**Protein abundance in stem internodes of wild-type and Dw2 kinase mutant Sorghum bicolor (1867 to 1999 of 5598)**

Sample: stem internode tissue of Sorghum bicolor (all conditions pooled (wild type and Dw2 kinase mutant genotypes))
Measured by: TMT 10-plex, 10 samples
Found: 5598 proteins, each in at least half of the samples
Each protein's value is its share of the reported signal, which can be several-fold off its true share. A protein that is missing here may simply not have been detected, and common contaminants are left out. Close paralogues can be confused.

| gene or accession | protein | abundance (ppm) |
| --- | --- | --- |
| Sobic.004G050700.1 | Arabidopsis early nodulin-like protein 1 Rice plastocyanin-like domain containing protein, putative, expressed | 130 |
| Sobic.001G026800.2 | Arabidopsis Pectin lyase-like superfamily protein Rice polygalacturonase, putative, expressed | 130 |
| Sobic.008G118600.2 | Arabidopsis lumazine-binding family protein Rice riboflavin synthase alpha chain, putative, expressed | 130 |
| Sobic.001G214900.1 | Arabidopsis pentatricopeptide repeat 336 Rice expressed protein | 130 |
| Sobic.008G070700.1 | Arabidopsis XS domain-containing protein / XS zinc finger domain-containing protein-related Rice leafbladeless1, putative, expressed | 130 |
| Sobic.001G166600.1 | Arabidopsis oxidoreductases, acting on the aldehyde or oxo group of donors, NAD or NADP as acceptor | 130 |
| Sobic.002G010300.1 | Arabidopsis casein kinase alpha 1 Rice casein kinase II subunit alpha-2, putative, expressed | 130 |
| Sobic.003G260900.1 | Arabidopsis S-adenosyl-L-methionine-dependent methyltransferases superfamily protein Rice methyltransferase, putative, expressed | 130 |
| Sobic.008G083500.2 | Arabidopsis Rice expressed protein | 130 |
| Sobic.009G109200.1 | Arabidopsis target of rapamycin Rice phosphatidylinositol kinase, putative, expressed | 120 |
| Sobic.007G226700.1 | Arabidopsis dicarboxylate transport 2.1 Rice citrate transporter, putative, expressed | 120 |
| Sobic.010G278400.1 | Arabidopsis Rice coiled-coil domain-containing protein 12, putative, expressed | 120 |
| Sobic.001G234200.1 | Arabidopsis actin-related protein 7 Rice actin, putative, expressed | 120 |
| Sobic.002G417800.1 | Arabidopsis Melibiase family protein Rice alpha-galactosidase precursor, putative, expressed | 120 |
| Sobic.006G084300.1 | Arabidopsis P-loop containing nucleoside triphosphate hydrolases superfamily protein Rice kinesin motor domain containing protein, putative, expressed | 120 |
| Sobic.005G030600.1 | Arabidopsis Eukaryotic rpb5 RNA polymerase subunit family protein Rice DNA-directed RNA polymerases I, II, and III subunit RPABC1, putative, expressed | 120 |
| Sobic.004G357000.1 | Arabidopsis Leucine-rich repeat protein kinase family protein Rice inactive receptor kinase At2g26730 precursor, putative, expressed | 120 |
| Sobic.010G079900.1 | Arabidopsis winged-helix DNA-binding transcription factor family protein Rice AT hook-containing DNA-binding protein, putative, expressed | 120 |
| Sobic.003G024000.1 | Arabidopsis Peptide-N4-(N-acetyl-beta-glucosaminyl)asparagine amidase A protein Rice peptide-N4-asparagine amidase A, putative, expressed | 120 |
| Sobic.009G000500.2 | Arabidopsis peroxin 14 Rice pex14, putative, expressed | 120 |
| Sobic.001G286600.1 | Arabidopsis Plastid-lipid associated protein PAP / fibrillin family protein Rice PAP fibrillin family domain containing protein, expressed | 120 |
| Sobic.001G323000.1 | Arabidopsis UBX domain-containing protein Rice UBX domain-containing protein, putative, expressed | 120 |
| Sobic.002G072400.1 | Arabidopsis zeta-carotene desaturase Rice zeta-carotene desaturase, chloroplast/chromoplast precursor, putative, expressed | 120 |
| Sobic.003G276500.1 | Arabidopsis voltage dependent anion channel 1 Rice outer mitochondrial membrane porin, putative, expressed | 120 |
| Sobic.002G340100.1 | Arabidopsis ARF-GAP domain 5 Rice GTPase-activating protein, putative, expressed | 120 |
| Sobic.005G050600.1 | Arabidopsis Alba DNA/RNA-binding protein Rice protein of unknown function domain containing protein, expressed | 120 |
| Sobic.003G022500.1 | Arabidopsis Rice expressed protein | 120 |
| Sobic.001G415300.1 | Arabidopsis P-glycoprotein 20 Rice ABC transporter, ATP-binding protein, putative, expressed | 120 |
| Sobic.003G190200.1 | Arabidopsis Sec1/munc18-like (SM) proteins superfamily Rice Sec1 family transport protein, putative, expressed | 120 |
| Sobic.010G161525.1 | Arabidopsis Ribosomal protein L1p/L10e family Rice L1P family of ribosomal proteins domain containing protein, expressed | 120 |
| Sobic.008G037500.1 | Arabidopsis alpha/beta-Hydrolases superfamily protein Rice hydrolase, alpha/beta fold family protein, putative, expressed | 120 |
| Sobic.005G197100.1 | Arabidopsis lysophosphatidyl acyltransferase 2 Rice acyltransferase, putative, expressed | 120 |
| Sobic.003G397500.1 | Arabidopsis Rice expressed protein | 120 |
| Sobic.001G016200.1 | Arabidopsis Rice nuf2 family protein, expressed | 120 |
| Sobic.006G208400.1 | Arabidopsis nuclear pore complex protein-related Rice expressed protein | 120 |
| Sobic.002G145800.6 | Arabidopsis RNA binding | 120 |
| Sobic.004G019600.1 | Arabidopsis SIN3 associated polypeptide P18 Rice histone deacetylase complex subunit SAP18, putative, expressed | 120 |
| Sobic.007G166600.1 | Arabidopsis copper/zinc superoxide dismutase 2 Rice copper/zinc superoxide dismutase, putative, expressed | 120 |
| Sobic.002G396000.1 | Arabidopsis Tetratricopeptide repeat (TPR)-like superfamily protein Rice XPA-binding protein 2, putative, expressed | 120 |
| Sobic.002G293300.1 |  | 120 |
| Sobic.007G092200.1 | Arabidopsis PYRIMIDINE B Rice aspartate carbamoyltransferase, putative, expressed | 120 |
| Sobic.004G159000.2 | Arabidopsis Ubiquinol-cytochrome C reductase iron-sulfur subunit Rice cytochrome b-c1 complex subunit Rieske, mitochondrial precursor, putative, expressed | 120 |
| Sobic.001G219400.1 | Arabidopsis Protein of unknown function (DUF640) Rice DUF640 domain containing protein, putative, expressed | 120 |
| Sobic.001G290600.1 | Arabidopsis plastidic pyruvate kinase beta subunit 1 Rice pyruvate kinase, putative, expressed | 120 |
| Sobic.009G234800.2 | Arabidopsis aspartic proteinase A1 Rice aspartic proteinase oryzasin-1 precursor, putative, expressed | 120 |
| Sobic.003G338700.1 |  | 120 |
| Sobic.004G260200.1 |  | 120 |
| Sobic.004G242200.3 | Arabidopsis Xanthine/uracil permease family protein Rice nucleobase-ascorbate transporter, putative, expressed | 120 |
| Sobic.001G230500.1 | Arabidopsis RNA-binding (RRM/RBD/RNP motifs) family protein Rice RNA recognition motif containing protein, putative, expressed | 120 |
| Sobic.003G093800.1 | Arabidopsis eukaryotic translation initiation factor 3A Rice transposon protein, putative, unclassified, expressed | 120 |
| Sobic.007G125200.1 | Arabidopsis ATPase, AAA-type, CDC48 protein Rice cell division cycle protein 48, putative, expressed | 120 |
| Sobic.006G077200.1 | Arabidopsis ubiquitin interaction motif-containing protein Rice ubiquitin interaction motif-containing protein, putative, expressed | 120 |
| Sobic.003G274200.1 | Arabidopsis Survival protein SurE-like phosphatase/nucleotidase Rice 5-nucleotidase surE, putative, expressed | 120 |
| Sobic.001G094300.1 |  | 120 |
| Sobic.004G035800.1 | Arabidopsis leucine-rich repeat/extensin 1 Rice retrotransposon protein, putative, unclassified, expressed | 120 |
| Sobic.003G113400.1 | Arabidopsis ribosomal protein L3 plastid Rice ribosomal protein L3, putative, expressed | 120 |
| Sobic.001G421300.1 | Arabidopsis Protein kinase superfamily protein Rice protein kinase APK1A, chloroplast precursor, putative, expressed | 120 |
| Sobic.004G315500.1 | Arabidopsis replication factor C subunit 3 Rice RFC5 - Putative clamp loader of PCNA, replication factor C subunit 5, expressed | 120 |
| Sobic.001G501300.1 | Arabidopsis ATPase, AAA-type, CDC48 protein Rice cell division control protein 48 homolog E, putative, expressed | 120 |
| Sobic.001G143600.1 | Arabidopsis sec7 domain-containing protein Rice pattern formation protein EMB30, putative, expressed | 120 |
| Sobic.009G062800.1 | Arabidopsis Transketolase Rice transketolase, chloroplast precursor, putative, expressed | 120 |
| Sobic.005G200900.8 | Arabidopsis sister-chromatid cohesion protein 3 Rice SCC3, putative, expressed | 120 |
| Sobic.002G301700.1 | Arabidopsis Amidase family protein Rice amidase, putative, expressed | 120 |
| Sobic.006G178000.1 | Arabidopsis Rice coiled-coil domain-containing protein 124, putative, expressed | 120 |
| Sobic.009G126300.1 | Arabidopsis protein kinases | 120 |
| Sobic.006G260400.1 | Arabidopsis 60S acidic ribosomal protein family Rice 60S acidic ribosomal protein, putative, expressed | 120 |
| Sobic.006G013900.1 | Arabidopsis DNA-directed RNA polymerase, RBP11-like Rice RNA polymerase subunit, putative, expressed | 120 |
| Sobic.004G264400.1 | Arabidopsis RabGAP/TBC domain-containing protein Rice TBC domain containing protein, expressed | 120 |
| Sobic.006G215000.1 | Arabidopsis Argonaute family protein Rice retrotransposon protein, putative, unclassified, expressed | 120 |
| Sobic.009G234700.1 | Arabidopsis Kinase-related protein of unknown function (DUF1296) Rice protein of unknown function DUF1296 domain containing protein, expressed | 120 |
| Sobic.007G194300.1 | Arabidopsis sulfite oxidase Rice sulfite oxidase, putative, expressed | 120 |
| Sobic.004G178200.2 | Arabidopsis eukaryotic translation initiation factor SUI1 family protein Rice ligatin, putative, expressed | 120 |
| Sobic.001G342900.1 | Arabidopsis Rice ubiquinone biosynthesis protein COQ9, mitochondrial precursor, putative, expressed | 120 |
| Sobic.003G170300.1 | Arabidopsis LYR family of Fe/S cluster biogenesis protein Rice LYR motif containing protein, putative, expressed | 120 |
| Sobic.010G024600.1 | Arabidopsis Glycine cleavage T-protein family Rice aminomethyltransferase, putative, expressed | 120 |
| Sobic.006G257200.1 | Arabidopsis kinesin-like calmodulin-binding protein (ZWICHEL) Rice kinesin motor domain containing protein, putative, expressed | 120 |
| Sobic.002G332200.2 | Arabidopsis proteasome inhibitor-related Rice proteasome inhibitor-related, putative, expressed | 120 |
| Sobic.010G023400.1 | Arabidopsis EXORDIUM like 3 Rice phosphate-induced protein 1 conserved region domain containing protein, expressed | 120 |
| Sobic.003G395100.1 | Arabidopsis Tetratricopeptide repeat (TPR)-like superfamily protein Rice tetratricopeptide repeat protein 1, putative, expressed | 120 |
| Sobic.001G527000.2 | Arabidopsis PsbP-like protein 1 Rice PsbP, putative, expressed | 120 |
| Sobic.009G199200.1 | Arabidopsis gamma-glutamyl hydrolase 2 Rice gamma-glutamyl hydrolase precursor, putative, expressed | 120 |
| Sobic.001G291100.2 | Arabidopsis tobamovirus multiplication 2A Rice tetraspanin family protein, putative, expressed | 120 |
| Sobic.010G114700.1 | Arabidopsis heat shock factor binding protein Rice heat shock factor-binding protein 1, putative, expressed | 120 |
| Sobic.004G082700.1 | Arabidopsis Pentatricopeptide repeat (PPR) superfamily protein Rice PPR repeat containing protein, expressed | 120 |
| Sobic.009G126000.2 | Arabidopsis glycoside hydrolase family 2 protein Rice mannosylglycoprotein endo-beta-mannosidase, putative, expressed | 120 |
| Sobic.003G298900.2 | Arabidopsis glucan synthase-like 5 Rice 1,3-beta-glucan synthase component, putative, expressed | 120 |
| Sobic.007G060700.2 | Arabidopsis 4-phospho-panto-thenoylcysteine synthetase Rice phosphopantothenate--cysteine ligase, putative, expressed | 120 |
| Sobic.004G219300.1 | Arabidopsis glycolipid transfer protein 1 Rice GLTP domain containing protein, putative, expressed | 120 |
| Sobic.001G248300.3 | Arabidopsis acylaminoacyl-peptidase-related Rice OsPOP21 - Putative Prolyl Oligopeptidase homologue, expressed | 120 |
| Sobic.007G190800.1 | Arabidopsis translocase inner membrane subunit 8 Rice mitochondrial import inner membrane translocase subunit Tim, putative, expressed | 120 |
| Sobic.007G097100.1 | Arabidopsis Eukaryotic aspartyl protease family protein Rice aspartic proteinase nepenthesin precursor, putative, expressed | 120 |
| Sobic.003G330500.2 | Arabidopsis 20S proteasome alpha subunit G1 Rice peptidase, T1 family, putative, expressed | 120 |
| Sobic.005G017200.1 | Arabidopsis phosphorylethanolamine cytidylyltransferase 1 Rice cytidylyltransferase domain containing protein, expressed | 120 |
| Sobic.004G173500.1 | Arabidopsis SNF1-related protein kinase 2.10 Rice CAMK_CAMK_like.13 - CAMK includes calcium/calmodulin depedent protein kinases, expressed | 120 |
| Sobic.006G021700.1 | Arabidopsis VPS54 Rice expressed protein | 120 |
| Sobic.003G041300.1 | Arabidopsis FRIGIDA-like protein Rice frigida, putative, expressed | 120 |
| Sobic.001G061800.1 | Arabidopsis ATPase family associated with various cellular activities (AAA) Rice RFC3 - Putative clamp loader of PCNA, replication factor C subunit 3, expressed | 120 |
| Sobic.004G033300.1 | Arabidopsis DNA polymerase V family Rice DNA polymerase V, putative, expressed | 120 |
| Sobic.004G064600.1 | Arabidopsis Rad23 UV excision repair protein family Rice RAD23 DNA repair protein, putative, expressed | 120 |
| Sobic.006G266200.3 | Arabidopsis pyrimidine d Rice dihydroorotate dihydrogenase protein, putative, expressed | 120 |
| Sobic.009G002000.1 | Arabidopsis ankyrin repeat family protein Rice ankyrin repeat family protein, putative, expressed | 120 |
| Sobic.003G410700.1 | Arabidopsis Exostosin family protein Rice exostosin family domain containing protein, expressed | 120 |
| Sobic.009G074700.1 | Arabidopsis DnaJ / Sec63 Brl domains-containing protein Rice heat shock protein binding protein, putative, expressed | 120 |
| Sobic.003G321400.1 | Arabidopsis early nodulin-like protein 9 Rice plastocyanin-like domain containing protein, putative, expressed | 120 |
| Sobic.001G535500.2 | Arabidopsis DHFS-FPGS homolog B Rice folylpolyglutamate synthase, mitochondrial precursor, putative, expressed | 120 |
| Sobic.007G165701.1 | Arabidopsis Calcium-dependent lipid-binding (CaLB domain) family protein Rice C2 domain containing protein, putative, expressed | 120 |
| Sobic.001G464900.1 | Arabidopsis calcium ATPase 2 Rice calcium-transporting ATPase, plasma membrane-type, putative, expressed | 120 |
| Sobic.001G293300.1 | Arabidopsis GroES-like family protein Rice chaperonin, putative, expressed | 120 |
| Sobic.001G038000.2 | Arabidopsis histidine acid phosphatase family protein Rice histidine acid phosphatase, putative, expressed | 120 |
| Sobic.001G221500.3 | Arabidopsis Glutamyl/glutaminyl-tRNA synthetase, class Ic Rice glutamyl-tRNA synthetase, cytoplasmic, putative, expressed | 120 |
| Sobic.007G211500.1 | Arabidopsis Rice expressed protein | 120 |
| Sobic.007G218600.2 | Arabidopsis uracil phosphoribosyltransferase Rice phosphoribosyl transferase, putative, expressed | 110 |
| Sobic.001G132100.1 | Arabidopsis succinate dehydrogenase 5 Rice expressed protein | 110 |
| Sobic.008G025600.1 | Arabidopsis cyclin-dependent kinase B1 | 110 |
| Sobic.009G218900.1 | Arabidopsis S-adenosyl-L-methionine-dependent methyltransferases superfamily protein Rice CPuORF26 - conserved peptide uORF-containing transcript, expressed | 110 |
| Sobic.009G012700.1 | Arabidopsis Small nuclear ribonucleoprotein family protein Rice LSM domain containing protein, expressed | 110 |
| Sobic.003G277900.1 | Arabidopsis Leucine-rich receptor-like protein kinase family protein Rice systemin receptor SR160 precursor, putative, expressed | 110 |
| Sobic.003G297900.1 | Arabidopsis Rice heat- and acid-stable phosphoprotein, putative, expressed | 110 |
| Sobic.001G035400.1 | Arabidopsis Ras-related small GTP-binding family protein Rice ras-related protein, putative, expressed | 110 |
| Sobic.010G043200.1 | Arabidopsis MAP kinase 6 Rice CGMC_MAPKCMGC_2_ERK.12 - CGMC includes CDA, MAPK, GSK3, and CLKC kinases, expressed | 110 |
| Sobic.002G421300.2 | Arabidopsis hydroxyproline-rich glycoprotein family protein Rice stress responsive protein, putative, expressed | 110 |
| Sobic.004G261600.2 | Arabidopsis Rice expressed protein | 110 |
| Sobic.004G025200.1 | Arabidopsis Rice expressed protein | 110 |
| Sobic.001G365800.2 | Arabidopsis glutathione peroxidase 4 Rice glutathione peroxidase domain containing protein, expressed | 110 |
| Sobic.002G427300.1 | Arabidopsis Protein phosphatase 2C family protein Rice protein phosphotase protein, putative, expressed | 110 |
| Sobic.010G023900.1 | Arabidopsis Ribosomal protein S10p/S20e family protein Rice S10/S20 domain containing ribosomal protein, putative, expressed | 110 |
| Sobic.010G072900.2 | Arabidopsis Thioredoxin superfamily protein Rice peroxiredoxin, putative, expressed | 110 |
| Sobic.001G134400.1 | Arabidopsis Cox19-like CHCH family protein Rice CHCH domain containing protein, expressed | 110 |
| Sobic.010G012600.1 | Arabidopsis Rice expressed protein | 110 |
| Sobic.003G247300.1 | Arabidopsis Kinase-related protein of unknown function (DUF1296) Rice protein of unknown function DUF1296 domain containing protein, expressed | 110 |
| Sobic.003G059400.1 | Arabidopsis ARM repeat superfamily protein Rice HEAT repeat family protein, putative, expressed | 110 |
| Sobic.009G158100.1 | Arabidopsis LETM1-like protein Rice calcium-binding mitochondrial protein anon-60Da, putative, expressed | 110 |
| Sobic.002G339600.1 | Arabidopsis GTP binding Elongation factor Tu family protein Rice elongation factor Tu, putative, expressed | 110 |